Primary metabolites in uninfected human HEK293 embryonic kidney cells by GC-TOF-MS

Human embryonic kidney HEK293 cells were grown in culture for 24 hours without virus, then washed, scraped and pelleted, and primary metabolites were profiled by gas chromatography–time-of-flight mass spectrometry after chemical derivatization. These cells served as the uninfected reference in a study of how human adenovirus serotype 5 reshapes host metabolism. HEK293 cells already carry the adenovirus 5 E1A and E1B genes, which immortalized them and let them support adenovirus replication. They are not fibroblasts, although the study describes them that way.

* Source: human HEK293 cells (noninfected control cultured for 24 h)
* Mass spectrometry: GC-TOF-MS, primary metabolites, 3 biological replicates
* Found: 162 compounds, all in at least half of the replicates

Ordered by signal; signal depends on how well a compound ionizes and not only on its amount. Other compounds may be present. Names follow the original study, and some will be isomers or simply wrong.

* Pyroglutamic acid
* Aspartic acid
* Proline
* Glutamic acid
* Alanine
* Threonine
* Cholesterol
* Tyrosine
* Serine
* Isoleucine
* Glycine
* Leucine
* myo-Inositol
* Ornithine
* Stearic acid
* Valine
* Phenylalanine
* Hypoxanthine
* Phosphate
* Cystathionine
* Creatinine
* Methionine
* Lysine
* Ethanolamine
* Malic acid
* Tryptophan
* Hypotaurine
* Uracil
* N-Acetylaspartic acid
* Glutamine
* Lactic acid
* Fumaric acid
* Palmitic acid
* beta-Alanine
* Histidine
* Cysteine
* Urea
* N-Methyl-UMP
* Nicotinamide
* Glycerol
* Asparagine
* 2,5-Dihydroxypyrazine
* N-Acetylmannosamine
* Lactose
* Putrescine
* Cysteinylglycine
* Pyrophosphate
* Phosphoethanolamine
* N-Acetylserine
* Xanthosine
* AMP
* Aminomalonic acid
* Spermidine
* Citrulline
* Pentadecanoic acid
* Succinic acid
* Oleic acid
* Erythritol
* Pantothenic acid
* Myristic acid
* Adenosine
* trans-4-Hydroxyproline
* 5-Aminovaleric acid
* Citric acid
* Heptadecanoic acid
* Glyceric acid
* Methionine sulfoxide
* 2,3-Bisphosphoglyceric acid
* Inosine
* N-Acetylneuraminic acid
* Mannitol
* IMP
* 3-Phosphoglyceric acid
* 2-Aminoadipic acid
* Pseudouridine
* Ribose
* Fructose
* Homocysteine
* Lyxitol
* MG 18:1
* Uridine
* Glycyl-Tyrosine
* Arachidonic acid
* Glycerol 3-phosphate
* Inositol 4-phosphate
* Cytidine
* Guanine
* Glycerol 3-galactoside
* Glycyl-glycine
* Psicose
* Cysteine sulfonic acid
* Arachidic acid
* Palmitoleic acid
* Benzoic acid
* Lauric acid
* 15-Methylhexadecanoic acid
* Serotonin
* Pelargonic acid
* 5-Methoxytryptamine
* cis-10-Heptadecenoic acid
* Batyl alcohol
* Xylulose
* Adenine
* N-Acetylmethionine
* Sphingosine
* Glutathione
* Adipic acid
* Sedoheptulose 7-phosphate
* Salicyl alcohol
* UDP-N-acetylglucosamine
* Dihydroxyacetone phosphate
* Squalene
* 3-Amino-2-piperidone
* Cholestenone
* 2-Oxoadipic acid
* Ribitol
* Xanthine
* Isothreonic acid
* Guanosine
* Pyridoxine
* N-Acetylglucosamine 6-phosphate
* Zymosterol
* MG 16:0
* Thymine
* Sucrose
* Heneicosanoic acid
* Galacturonic acid
* Orotic acid
* Octadecanol
* 2-Hydroxyglutaric acid
* 2-Ketoisocaproic acid
* Maltose
* Ribose 5-phosphate
* Lignoceric acid
* Spermine
* Glutaric acid
* Homoserine
* MG 18:0
* Nonadecanoic acid
* Gondoic acid
* 9-Hydroxy-2-decenoic acid
* Capric acid
* beta-Alanyl-lysine
* Glucoheptulose
* Glucaric acid
* 3-Aminoisobutyric acid
* Fucose
* Pyridoxal
* Glycerol 2-phosphate
* UDP-glucuronic acid
* Suberic acid
* Glycolic acid
* Linoleic acid
* Hydroquinone
* CMP
* Glucose 1-phosphate
* Triethanolamine
* 3-Hydroxy-3-methylglutaric acid
* alpha-Tocopherol
* Gluconic acid
* Zymostenol
* Isomaltose

Free amino acids dominate the top of the list, led by aspartate, proline, glutamate, alanine and threonine, with cholesterol, myo-inositol and stearic acid also near the top. Pyroglutamic acid ranks first, but much of it likely forms from glutamine and glutamate during derivatization, so its position overstates the amount in the cells.